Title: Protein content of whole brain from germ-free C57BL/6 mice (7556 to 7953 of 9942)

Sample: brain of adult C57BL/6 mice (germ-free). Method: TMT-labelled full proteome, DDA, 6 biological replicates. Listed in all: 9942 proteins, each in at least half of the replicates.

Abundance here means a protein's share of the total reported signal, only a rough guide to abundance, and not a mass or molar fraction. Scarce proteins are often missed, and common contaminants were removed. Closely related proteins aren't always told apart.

Tax1-binding protein 3 (Tax1bp3): 4.3 ppm; Glycoprotein endo-alpha-1,2-mannosidase-like protein (Maneal): 4.2 ppm; BMS1 homolog, ribosome assembly protein (Yeast) (Bms1): 4.2 ppm; Ankyrin repeat domain-containing protein 49 (Ankrd49): 4.2 ppm; COX assembly mitochondrial protein 2 homolog (Cmc2): 4.2 ppm; Calcium/manganese antiporter SLC30A10 (Slc30a10): 4.2 ppm; CAAX box 1 homolog A (Human) (Rtl8b): 4.2 ppm; Bifunctional arginine demethylase and lysyl-hydroxylase JMJD6 (Jmjd6): 4.2 ppm; Tetraspanin-31 (Tspan31): 4.2 ppm; Circadian locomoter output cycles protein kaput (Clock): 4.2 ppm; Docking protein 6 (Dok6): 4.2 ppm; FERM domain-containing protein 4B (Frmd4b): 4.2 ppm; Signal peptidase complex subunit 3 (Spcs3): 4.2 ppm; RNA ligase 1 (Rlig1): 4.2 ppm; Semaphorin-5A (Sema5a): 4.2 ppm; Small conductance calcium-activated potassium channel protein 3 (Kcnn3): 4.2 ppm; Protein O-mannosyl-transferase TMEM260 (Tmem260): 4.2 ppm; Casein kinase I isoform gamma-1 (Csnk1g1): 4.2 ppm.
Uricase (Uox): 4.2 ppm; Zinc finger protein 462 (Znf462): 4.2 ppm; Nucleolar protein 10 (Nol10): 4.2 ppm; Cdc42 effector protein 2 (Cdc42ep2): 4.2 ppm; Transmembrane protein 237 (Tmem237): 4.2 ppm; Kelch domain-containing protein 4 (Klhdc4): 4.2 ppm; U3 small nucleolar RNA-associated protein NOL7 (Nol7): 4.2 ppm; Zinc finger and BTB domain-containing protein 7A (Zbtb7a): 4.2 ppm; SPRY domain-containing 3 (Spryd3): 4.2 ppm; Protein FAM133B (Fam133b): 4.2 ppm; Aprataxin and PNK-like factor (Aplf): 4.2 ppm; Epithelial membrane protein 2 (Emp2): 4.2 ppm; Paraneoplastic antigen-like protein 8A (Pnma8a): 4.2 ppm; TATA-box-binding protein-associated factor 4 (Taf4): 4.2 ppm; Transmembrane protein 41A (Tmem41a): 4.2 ppm; SID1 transmembrane family member 2 (Sidt2): 4.2 ppm; Galectin-8 (Lgals8): 4.2 ppm; Collagen alpha-1(XIV) chain (Col14a1): 4.2 ppm.
S-adenosyl-L-methionine-dependent tRNA 4-demethylwyosine synthase TYW1 (Tyw1): 4.1 ppm; Lumican (Lum): 4.1 ppm; Protein CREG2 (Creg2): 4.1 ppm; Protein FMC1 homolog (Fmc1): 4.1 ppm; Chondroitin sulfate synthase 2 (Chpf): 4.1 ppm; Uncharacterized protein C2orf72 homolog (Q9CYS6): 4.1 ppm; Zinc finger protein 609 (Znf609): 4.1 ppm; Transmembrane protein 135 (Tmem135): 4.1 ppm; CDK5 and ABL1 enzyme substrate 1 (Cables1): 4.1 ppm; Rho GTPase-activating protein 45 (Arhgap45): 4.1 ppm; PR domain zinc finger protein 10 (Prdm10): 4.1 ppm; Ubiquitin-related modifier 1 (Urm1): 4.1 ppm; T-complex protein 11-like protein 2 (Tcp11l2): 4.1 ppm; Gamma-glutamyl hydrolase (Ggh): 4.1 ppm; SH2B adapter protein 2 (Sh2b2): 4.1 ppm; Probable ubiquitin carboxyl-terminal hydrolase MINDY-4 (Mindy4): 4.1 ppm; Zinc finger protein 316 (Znf316): 4.1 ppm; Zinc finger TRAF-type-containing protein 1 (Zftraf1): 4.1 ppm.
Complement component C1q receptor (Cd93): 4.1 ppm; F-box only protein 9 (Fbxo9): 4.1 ppm; Isochorismatase domain-containing protein 2B (Isoc2b): 4.1 ppm; Serum response factor-binding protein 1 (Srfbp1): 4.1 ppm; DIS3-like exonuclease 1 (Dis3l): 4.1 ppm; DNA-binding protein REPIN1 (Repin1): 4.1 ppm; TBC1 domain family member 30 (Tbc1d30): 4.1 ppm; Contactin-5 (Cntn5): 4.1 ppm; Docking protein 5 (Dok5): 4.1 ppm; Pro-cathepsin H (Ctsh): 4.1 ppm; Divergent protein kinase domain 2A (Dipk2a): 4.1 ppm; Dual specificity testis-specific protein kinase 1 (Tesk1): 4.1 ppm; Glucose-fructose oxidoreductase domain-containing protein 2 (Gfod2): 4.1 ppm; Apolipoprotein L 8 (Apol8): 4.1 ppm; Nucleosome assembly protein 1-like 3 (Nap1l3): 4.1 ppm; Galectin-9 (Lgals9): 4.1 ppm; ARL14 effector protein (Arl14ep): 4.1 ppm; Activating molecule in BECN1-regulated autophagy protein 1 (Ambra1): 4.1 ppm.
WD repeat, SAM and U-box domain-containing protein 1 (Wdsub1): 4 ppm; tRNA (guanine-N(7)-)-methyltransferase (Mettl1): 4 ppm; Ryanodine receptor 1 (Ryr1): 4 ppm; Bridging integrator 3 (Bin3): 4 ppm; Rearranged L-myc fusion sequence (Rlf): 4 ppm; Family with sequence similarity 8, member A1 (Fam8a1): 4 ppm; Retinol-binding protein 4 (Rbp4): 4 ppm; FXYD domain-containing ion transport regulator 7 (Fxyd7): 4 ppm; Zinc finger protein 280D (Znf280d): 4 ppm; GSK3B-interacting protein (Gskip): 4 ppm; Sodium-dependent multivitamin transporter (Slc5a6): 4 ppm; Small integral membrane protein 18 (Smim18): 4 ppm; Uridine phosphorylase 1 (Upp1): 4 ppm; Kelch-like protein 36 (Klhl36): 4 ppm; Leishmanolysin-like peptidase (Lmln): 4 ppm; Glycerophosphoinositol inositolphosphodiesterase GDPD2 (Gdpd2): 4 ppm; Ras-related protein Rab-36 (Rab36): 4 ppm; tRNA (guanine-N(7)-)-methyltransferase non-catalytic subunit WDR4 (Wdr4): 4 ppm.
E3 ubiquitin-protein ligase MSL2 (Msl2): 4 ppm; E3 SUMO-protein ligase PIAS1 (Pias1): 4 ppm; Nuclear factor 1 C-type (Nfic): 4 ppm; Voltage-dependent calcium channel gamma-4 subunit (Cacng4): 4 ppm; AN1-type zinc finger protein 1 (Zfand1): 4 ppm; Transcription initiation factor TFIID subunit 8 (Taf8): 4 ppm; Neutrophilic granule protein (Ngp): 4 ppm; Caveolin-2 (Cav2): 4 ppm; Protein Smaug homolog 1 (Samd4a): 4 ppm; Protocadherin beta-14 (Pcdhb14): 4 ppm; Regulatory factor X-associated protein (Rfxap): 4 ppm; Poly [ADP-ribose] polymerase tankyrase-2 (Tnks2): 4 ppm; Dolichol-phosphate mannosyltransferase subunit 3 (Dpm3): 4 ppm; RWD domain-containing protein 2B (Rwdd2b): 3.9 ppm; Zinc finger protein 414 (Znf414): 3.9 ppm; Protein shisa-8 (Shisa8): 3.9 ppm; Cingulin (Cgn): 3.9 ppm; Nucleolar protein 11 (Nol11): 3.9 ppm.
P2R1A-PPP2R2A-interacting phosphatase regulator 1 (Pabir1): 3.9 ppm; Tumor necrosis factor alpha-induced protein 3 (Tnfaip3): 3.9 ppm; Dehydrogenase/reductase SDR family member 6 (Bdh2): 3.9 ppm; Transcription factor SOX-9 (Sox9): 3.9 ppm; Sterol 26-hydroxylase, mitochondrial (Cyp27a1): 3.9 ppm; Thiamine pyrophosphokinase 1 (Tpk1): 3.9 ppm; NEDD4 family-interacting protein 2 (Ndfip2): 3.9 ppm; Probable E3 ubiquitin-protein ligase HECTD2 (Hectd2): 3.9 ppm; Adhesion G protein-coupled receptor F5 (Adgrf5): 3.9 ppm; Troponin T, fast skeletal muscle (Tnnt3): 3.9 ppm; Transmembrane emp24 domain-containing protein 3 (Tmed3): 3.9 ppm; Probable ATP-dependent RNA helicase DDX56 (Ddx56): 3.9 ppm; Transmembrane protein 120A (Tmem120a): 3.9 ppm; Zinc fingers and homeoboxes protein 1 (Zhx1): 3.9 ppm; Protein LLP homolog (Llph): 3.9 ppm; Insulin-like growth factor 2 (Igf2): 3.9 ppm; Zinc finger protein 865 (Znf865): 3.9 ppm; Uncharacterized protein C11orf87 homolog (Q32M26): 3.9 ppm.
NAD kinase (Nadk): 3.9 ppm; Zinc finger protein 62 (Zfp62): 3.9 ppm; Interferon-related developmental regulator 1 (Ifrd1): 3.9 ppm; ADP-ribosylation factor-binding protein GGA2 (Gga2): 3.9 ppm; Gamma-glutamylaminecyclotransferase (Ggact): 3.9 ppm; Neuferricin (Cyb5d2): 3.9 ppm; Homeodomain-only protein (Hopx): 3.9 ppm; Ubiquitin carboxyl-terminal hydrolase 12 (Usp12): 3.9 ppm; Tetraspanin-6 (Tspan6): 3.9 ppm; SH2 domain-containing adapter protein B (Shb): 3.9 ppm; Large ribosomal subunit protein bL34m (Mrpl34): 3.9 ppm; RNA-binding motif, single-stranded-interacting protein 1 (Rbms1): 3.9 ppm; Centrobin (Cntrob): 3.9 ppm; Peroxisomal trans-2-enoyl-CoA reductase (Pecr): 3.9 ppm; N-acetylaspartylglutamate synthase A (Rimkla): 3.9 ppm; Ribonuclease H2 subunit A (Rnaseh2a): 3.9 ppm; BPTF-associated chromatin complex component 1 (Bacc1): 3.9 ppm; Ankyrin repeat and SOCS box protein 6 (Asb6): 3.9 ppm.
Zinc finger CCCH-type with G patch domain-containing protein (Zgpat): 3.9 ppm; Meckelin (Tmem67): 3.9 ppm; Transmembrane protein 50B (Tmem50b): 3.9 ppm; Alpha/beta-tubulin-N-acetyltransferase 9 (Nat9): 3.9 ppm; Threonine aspartase 1 (Tasp1): 3.9 ppm; 5'-nucleotidase domain-containing 2 (Nt5dc2): 3.9 ppm; Protein FAM210B, mitochondrial (Fam210b): 3.8 ppm; Leucine-rich repeat neuronal protein 3 (Lrrn3): 3.8 ppm; RISC-loading complex subunit TARBP2 (Tarbp2): 3.8 ppm; Proto-oncogene vav (Vav1): 3.8 ppm; Chromodomain Y-like protein 2 (Cdyl2): 3.8 ppm; Thioredoxin, mitochondrial (Txn2): 3.8 ppm; DnaJ homolog subfamily C member 17 (Dnajc17): 3.8 ppm; Glucosamine 6-phosphate N-acetyltransferase (Gnpnat1): 3.8 ppm; Endoglin (Eng): 3.8 ppm; LIM domain-binding protein 1 (Ldb1): 3.8 ppm; Caspase-8 (Casp8): 3.8 ppm; Sentrin-specific protease 5 (Senp5): 3.8 ppm.
Transcription initiation factor TFIID subunit 6 (Taf6): 3.8 ppm; WD repeat-containing protein 89 (Wdr89): 3.8 ppm; Histone-lysine N-methyltransferase EHMT2 (Ehmt2): 3.8 ppm; Negative elongation factor E (Nelfe): 3.8 ppm; Rab11 family-interacting protein 3 (Rab11fip3): 3.8 ppm; GDP-fucose protein O-fucosyltransferase 1 (Pofut1): 3.8 ppm; Pseudouridylate synthase RPUSD4, mitochondrial (Rpusd4): 3.8 ppm; Mitochondrial tRNA methylthiotransferase CDK5RAP1 (Cdk5rap1): 3.8 ppm; Ribosomal oxygenase 2 (Riox2): 3.8 ppm; Tissue alpha-L-fucosidase (Fuca1): 3.8 ppm; Transmembrane protein 223 (Tmem223): 3.8 ppm; Guanine nucleotide exchange factor VAV2 (Vav2): 3.8 ppm; Protein AMBP (Ambp): 3.8 ppm; Immunoglobulin kappa variable 5-39 (Igkv5-39): 3.8 ppm; H/ACA ribonucleoprotein complex subunit 3 (Nop10): 3.8 ppm; tRNA dimethylallyltransferase (Trit1): 3.8 ppm; Costars family protein ABRACL (Abracl): 3.8 ppm; V-type proton ATPase subunit B, kidney isoform (Atp6v1b1): 3.8 ppm.
Voltage-dependent calcium channel gamma-7 subunit (Cacng7): 3.8 ppm; Obscurin-like protein 1 (Obsl1): 3.8 ppm; tRNA N(3)-cytidine methyltransferase METTL2 (Mettl2): 3.8 ppm; Microfibrillar-associated protein 3-like (Mfap3l): 3.8 ppm; Tetratricopeptide repeat protein 28 (Ttc28): 3.8 ppm; Cytochrome P450 2F2 (Cyp2f2): 3.8 ppm; RNA-binding protein Musashi homolog 1 (Msi1): 3.7 ppm; Cytochrome c, testis-specific (Cyct): 3.7 ppm; Zinc finger protein 346 (Znf346): 3.7 ppm; Tapasin (Tapbp): 3.7 ppm; Receptor-type tyrosine-protein phosphatase C (Ptprc): 3.7 ppm; Amphoterin-induced protein 2 (Amigo2): 3.7 ppm; BTB/POZ domain-containing protein KCTD2 (Kctd2): 3.7 ppm; Golgi apparatus membrane protein TVP23 homolog B (Tvp23b): 3.7 ppm; B9 domain-containing protein 1 (B9d1): 3.7 ppm; Nuclear receptor coactivator 3 (Ncoa3): 3.7 ppm; RelA-associated inhibitor (Ppp1r13l): 3.7 ppm; Ribosomal protein S6 kinase beta-2 (Rps6kb2): 3.7 ppm.
Sprouty-related, EVH1 domain-containing protein 2 (Spred2): 3.7 ppm; Ribosomal RNA small subunit methyltransferase NEP1 (Emg1): 3.7 ppm; Cytosolic Fe-S cluster assembly factor NUBP2 (Nubp2): 3.7 ppm; Deubiquitinase MYSM1 (Mysm1): 3.7 ppm; Sentrin-specific protease 3 (Senp3): 3.7 ppm; Serine/threonine-protein phosphatase 4 regulatory subunit 3B (Ppp4r3b): 3.7 ppm; Ankyrin repeat domain-containing protein 16 (Ankrd16): 3.7 ppm; Mediator of RNA polymerase II transcription subunit 30 (Med30): 3.7 ppm; Inactive phospholipid phosphatase 7 (Plpp7): 3.7 ppm; ADP/ATP translocase 4 (Slc25a31): 3.7 ppm; Zinc finger protein 871 (Zfp871): 3.7 ppm; A-type potassium channel modulatory protein KCNIP1 (Kcnip1): 3.7 ppm; PNMA family member 8C (Pnma8c): 3.7 ppm; Semaphorin-6B (Sema6b): 3.7 ppm; BMP/retinoic acid-inducible neural-specific protein 3 (Brinp3): 3.7 ppm; Leucine-rich repeat-containing protein 1 (Lrrc1): 3.7 ppm; DNA-directed RNA polymerases I and III subunit RPAC2 (Polr1d): 3.7 ppm; Villin-like protein (Vill): 3.7 ppm.
Formin-binding protein 4 (Fnbp4): 3.7 ppm; Cerebellin-4 (Cbln4): 3.7 ppm; Small ribosomal subunit protein uS3m (Mrps24): 3.7 ppm; DnaJ homolog subfamily B member 9 (Dnajb9): 3.7 ppm; G-protein coupled receptor 52 (Gpr52): 3.7 ppm; [F-actin]-monooxygenase MICAL2 (Mical2): 3.7 ppm; TAF6-like RNA polymerase II p300/CBP-associated factor-associated factor 65 kDa subunit 6L (Taf6l): 3.7 ppm; Thyrotropin-releasing hormone receptor (Trhr): 3.7 ppm; Prostacyclin synthase (Ptgis): 3.7 ppm; Sodium-dependent lysophosphatidylcholine symporter 1 (Mfsd2a): 3.7 ppm; Fatty acid desaturase 3 (Fads3): 3.7 ppm; Solute carrier family 35 member D3 (Slc35d3): 3.7 ppm; Protein-S-isoprenylcysteine O-methyltransferase (Icmt): 3.7 ppm; Transforming growth factor-beta-induced protein ig-h3 (Tgfbi): 3.7 ppm; 2-5A-dependent ribonuclease (Rnasel): 3.6 ppm; Fatty acid 2-hydroxylase (Fa2h): 3.6 ppm; Matrix metalloproteinase-17 (Mmp17): 3.6 ppm; Membrane progesterone receptor epsilon (Paqr9): 3.6 ppm.
Btk-PH-domain binding protein (Mllt1): 3.6 ppm; rRNA N(6)-adenosine-methyltransferase METTL5 (Mettl5): 3.6 ppm; Vesicle-associated membrane protein 3 (Vamp3): 3.6 ppm; Golgi pH regulator (Gpr89): 3.6 ppm; 1-phosphatidylinositol 4,5-bisphosphate phosphodiesterase eta-1 (Plch1): 3.6 ppm; Chromodomain-helicase-DNA-binding protein 6 (Chd6): 3.6 ppm; FERM domain-containing protein 6 (Frmd6): 3.6 ppm; Selenocysteine insertion sequence-binding protein 2 (Secisbp2): 3.6 ppm; TLR4 interactor with leucine rich repeats (Tril): 3.6 ppm; NGFI-A-binding protein 1 (Nab1): 3.6 ppm; Alpha-ketoglutarate-dependent dioxygenase alkB homolog 7, mitochondrial (Alkbh7): 3.6 ppm; TELO2-interacting protein 2 (Tti2): 3.6 ppm; Ribonuclease P protein subunit p20 (Pop7): 3.6 ppm; Radial spoke head protein 9 homolog (Rsph9): 3.6 ppm; Mitochondrial assembly of ribosomal large subunit protein 1 (Malsu1): 3.6 ppm; P2X purinoceptor 1 (P2rx1): 3.6 ppm; Protein BEX2 (Bex2): 3.6 ppm; Endothelial cell-selective adhesion molecule (Esam): 3.6 ppm.
Forkhead box protein N3 (Foxn3): 3.6 ppm; Zinc finger protein 651 (Zfp651): 3.6 ppm; Sodium- and chloride-dependent transporter XTRP3B (Slc6a20b): 3.6 ppm; Rho GTPase-activating protein 18 (Arhgap18): 3.6 ppm; UDP-glucuronosyltransferase 1A6 (Ugt1a6): 3.6 ppm; UPF0235 protein C15orf40 homolog (Q9CRC3): 3.6 ppm; Mediator of RNA polymerase II transcription subunit 22 (Med22): 3.6 ppm; TELO2-interacting protein 1 homolog (Tti1): 3.6 ppm; MAU2 chromatid cohesion factor homolog (Mau2): 3.6 ppm; Solute carrier family 26 member 6 (Slc26a6): 3.6 ppm; Kelch-like protein 29 (Klhl29): 3.6 ppm; Retrotransposon-derived protein PEG10 (Peg10): 3.6 ppm; Protein Mdm4 (Mdm4): 3.6 ppm; Latent-transforming growth factor beta-binding protein 4 (Ltbp4): 3.6 ppm; Vasculin (Gpbp1): 3.6 ppm; Caspase-7 (Casp7): 3.6 ppm; S-adenosylmethionine synthase isoform type-1 (Mat1a): 3.6 ppm; Olfactory receptor (Or14j8): 3.6 ppm.
Exocyst complex component 3-like protein 4 (Exoc3l4): 3.5 ppm; Integrator complex subunit 11 (Ints11): 3.5 ppm; Retinol dehydrogenase 12 (Rdh12): 3.5 ppm; Organic cation/carnitine transporter 2 (Slc22a5): 3.5 ppm; POU domain, class 2, transcription factor 1 (Pou2f1): 3.5 ppm; Acid-sensing ion channel 4 (Asic4): 3.5 ppm; tRNA endonuclease ANKZF1 (Ankzf1): 3.5 ppm; Proteasome maturation protein (Pomp): 3.5 ppm; Seminal vesicle secretory protein 4 (Svs4): 3.5 ppm; Homocysteine-responsive endoplasmic reticulum-resident ubiquitin-like domain member 2 protein (Herpud2): 3.5 ppm; Magnesium transporter NIPA1 (Nipa1): 3.5 ppm; Protein Daple (Ccdc88c): 3.5 ppm; Ral guanine nucleotide dissociation stimulator-like 3 (Rgl3): 3.5 ppm; Mannan-binding lectin serine protease 1 (Masp1): 3.5 ppm; V-type immunoglobulin domain-containing suppressor of T-cell activation (Vsir): 3.5 ppm; ADP-ribosylation factor-like protein 13B (Arl13b): 3.5 ppm; MAGE family member E2 (Magee2): 3.5 ppm; Carboxylesterase 1D (Ces1d): 3.5 ppm.
Ras and Rab interactor 2 (Rin2): 3.5 ppm; DNA-directed RNA polymerases I and III subunit RPAC1 (Polr1c): 3.5 ppm; Autism susceptibility gene 2 protein homolog (Auts2): 3.5 ppm; Cytochrome c oxidase assembly factor 5 (Coa5): 3.5 ppm; Neuropeptide Y receptor type 5 (Npy5r): 3.5 ppm; Nucleolar complex protein 3 homolog (Noc3l): 3.5 ppm; MOB kinase activator 3A (Mob3a): 3.5 ppm; NEDD4 family-interacting protein 1 (Ndfip1): 3.5 ppm; SEC14-like 3 (S. cerevisiae) (Sec14l3): 3.5 ppm; Nucleolar protein 4 (Nol4): 3.5 ppm; Folliculin (Flcn): 3.5 ppm; Testis-specific Y-encoded-like protein 5 (Tspyl5): 3.5 ppm; Uridylate-specific endoribonuclease (Endou): 3.5 ppm; Dysbindin (Dtnbp1): 3.5 ppm; Membrane protein BRI3 (Bri3): 3.5 ppm; LYR motif-containing protein 2 (Lyrm2): 3.5 ppm; Eukaryotic translation initiation factor 2 subunit 3, Y-linked (Eif2s3y): 3.5 ppm; Nucleolar protein 14 (Nop14): 3.5 ppm.
Protein mono-ADP-ribosyltransferase PARP3 (Parp3): 3.5 ppm; Protein arginine N-methyltransferase 2 (Prmt2): 3.5 ppm; Transcription factor Sp3 (Sp3): 3.5 ppm; Centrosome-associated protein ALMS1 (Alms1): 3.5 ppm; Nostrin (Nostrin): 3.5 ppm; Poly(A) polymerase gamma (Papolg): 3.5 ppm; Mediator of RNA polymerase II transcription subunit 12 (Med12): 3.4 ppm; Arginine/serine-rich protein 1 (Rsrp1): 3.4 ppm; Carotenoid-cleaving dioxygenase, mitochondrial (Bco2): 3.4 ppm; Adenylate kinase isoenzyme 6 (Ak6): 3.4 ppm; Methyl-CpG-binding domain protein 1 (Mbd1): 3.4 ppm; Zinc finger protein 189 (Zfp189): 3.4 ppm; Procollagen-lysine,2-oxoglutarate 5-dioxygenase 1 (Plod1): 3.4 ppm; tRNA-dihydrouridine(20) synthase [NAD(P)+]-like (Dus2): 3.4 ppm; Cilia- and flagella-associated protein 300 (Cfap300): 3.4 ppm; Stannin (Snn): 3.4 ppm; tRNA (guanine(10)-N(2))-methyltransferase TRMT11 (Trmt11): 3.4 ppm; Kin of IRRE-like protein 1 (Kirrel1): 3.4 ppm.
Transcription factor Sp9 (Sp9): 3.4 ppm; Cell adhesion molecule CEACAM10 (Ceacam10): 3.4 ppm; Protein SPT2 homolog (Spty2d1): 3.4 ppm; Deoxyribose-phosphate aldolase (Dera): 3.4 ppm; Enhancer of filamentation 1 (Nedd9): 3.4 ppm; Sialoadhesin (Siglec1): 3.4 ppm; INSYN2B protein (Insyn2b): 3.4 ppm; Complement C1q tumor necrosis factor-related protein 5 (C1qtnf5): 3.4 ppm; Multivesicular body subunit 12A (Mvb12a): 3.4 ppm; Cilia- and flagella-associated protein 97 (Cfap97): 3.4 ppm; URB2 ribosome biogenesis 2 homolog (S. cerevisiae) (Urb2): 3.4 ppm; Centrosomal protein of 68 kDa (Cep68): 3.4 ppm; Ubiquitin carboxyl-terminal hydrolase 53 (Usp53): 3.4 ppm; Mediator of RNA polymerase II transcription subunit 4 (Med4): 3.4 ppm; Zinc finger protein 612 (Zfp612): 3.4 ppm; Putative ribosome-binding factor A, mitochondrial (Rbfa): 3.4 ppm; Integrin beta-1-binding protein 1 (Itgb1bp1): 3.4 ppm; Alpha-1B adrenergic receptor (Adra1b): 3.4 ppm.
GTPase Era, mitochondrial (Eral1): 3.4 ppm; AP-5 complex subunit beta-1 (Ap5b1): 3.4 ppm; Inhibitor of growth protein 3 (Ing3): 3.4 ppm; Probable U3 small nucleolar RNA-associated protein 11 (Utp11): 3.4 ppm; E3 ubiquitin-protein ligase ZNRF1 (Znrf1): 3.4 ppm; Centrosome and spindle pole associated protein 1 (Cspp1): 3.4 ppm; Activating signal cointegrator 1 complex subunit 2 (Ascc2): 3.4 ppm; Nucleolar pre-ribosomal-associated protein 1 (Urb1): 3.4 ppm; AP-5 complex subunit zeta-1 (Ap5z1): 3.3 ppm; LIM domain only protein 3 (Lmo3): 3.3 ppm; Epididymis-specific alpha-mannosidase (Man2b2): 3.3 ppm; Mannosyl-oligosaccharide 1,2-alpha-mannosidase IA (Man1a1): 3.3 ppm; Nuclear transcription factor Y subunit gamma (Nfyc): 3.3 ppm; N-acetylglucosamine-1-phosphotransferase subunits alpha/beta (Gnptab): 3.3 ppm; Lysine-specific demethylase 2B (Kdm2b): 3.3 ppm; Cytidine deaminase (Cda): 3.3 ppm; Actin-related protein 8 (Actr8): 3.3 ppm; Solute carrier family 38 member 10 (Slc38a10): 3.3 ppm.
Repulsive guidance molecule B (Rgmb): 3.3 ppm; Interferon-induced transmembrane protein 10 (Ifitm10): 3.3 ppm; Beta-sarcoglycan (Sgcb): 3.3 ppm; Alpha-ketoglutarate-dependent dioxygenase alkB homolog 3 (Alkbh3): 3.3 ppm; SH3 domain-containing YSC84-like protein 1 (Sh3yl1): 3.3 ppm; Aldehyde dehydrogenase, dimeric NADP-preferring (Aldh3a1): 3.3 ppm; Vacuolar protein sorting-associated protein 54 (Vps54): 3.3 ppm; Transmembrane protein with metallophosphoesterase domain (Tmppe): 3.3 ppm; F-box DNA helicase 1 (Fbh1): 3.3 ppm; Follistatin-related protein 5 (Fstl5): 3.3 ppm; Ral guanine nucleotide dissociation stimulator-like 2 (Rgl2): 3.3 ppm; N-acetylglucosamine-1-phosphodiester alpha-N-acetylglucosaminidase (Nagpa): 3.3 ppm; Acyl-coenzyme A thioesterase 8 (Acot8): 3.3 ppm; Serine/threonine-protein kinase SBK1 (Sbk1): 3.3 ppm; ELMO domain-containing protein 3 (Elmod3): 3.3 ppm; Multimerin-2 (Mmrn2): 3.3 ppm; Steroid hormone receptor ERR1 (Esrra): 3.3 ppm; Anaphase-promoting complex subunit 10 (Anapc10): 3.3 ppm.
ATP-dependent RNA helicase DDX54 (Ddx54): 3.3 ppm; Regulator of G-protein signaling 19 (Rgs19): 3.3 ppm; Ornithine transcarbamylase, mitochondrial (Otc): 3.3 ppm; Splicing factor Cactin (Cactin): 3.3 ppm; Calcium release-activated calcium channel protein 1 (Orai1): 3.3 ppm; Zinc finger protein 41 (Zfp41): 3.3 ppm; Probable ATP-dependent RNA helicase DDX52 (Ddx52): 3.3 ppm; EEF1AKMT4-ECE2 readthrough transcript protein (Eef1akmt4-Ece2): 3.3 ppm; Peroxisome assembly protein 26 (Pex26): 3.3 ppm; Uncharacterized protein C9orf85 homolog (Q9CQ90): 3.3 ppm; Protein NDNF (Ndnf): 3.3 ppm; 4-galactosyl-N-acetylglucosaminide 3-alpha-L-fucosyltransferase 9 (Fut9): 3.3 ppm; Inhibitor of growth protein 4 (Ing4): 3.3 ppm; Calcium/calmodulin-dependent protein kinase type 1G (Camk1g): 3.3 ppm; HMG box transcription factor BBX (Bbx): 3.3 ppm; Zinc finger transcription factor Trps1 (Trps1): 3.3 ppm; Solute carrier family 37 (glucose-6-phosphate transporter), member 4 (Slc37a4): 3.2 ppm; ATP-binding cassette sub-family B member 6 (Abcb6): 3.2 ppm.
Coiled-coil domain-containing protein 167 (Ccdc167): 3.2 ppm; Ribosomal biogenesis factor (Rbis): 3.2 ppm.